== CSDA protein (CSDA) in Bos taurus ==

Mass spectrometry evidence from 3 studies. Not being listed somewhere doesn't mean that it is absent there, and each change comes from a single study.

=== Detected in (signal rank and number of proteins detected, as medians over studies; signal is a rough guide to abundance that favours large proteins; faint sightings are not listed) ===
- skeletal muscle — #580 of 940 (1 study)
- cumulus cells — #1200 of 2100 (1 study)
- testis — #2000 of 4400 (1 study)